**LPC O-17:0**

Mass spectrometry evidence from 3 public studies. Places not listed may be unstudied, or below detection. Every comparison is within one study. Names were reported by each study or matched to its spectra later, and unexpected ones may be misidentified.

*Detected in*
- frontal cortex (Homo sapiens): 1 study
- blood (Homo sapiens): 1 study

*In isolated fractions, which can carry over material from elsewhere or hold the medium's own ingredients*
- skeletal muscle, mitochondria (Homo sapiens): 1 study
- frontal cortex, extracellular vesicles (Homo sapiens): 1 study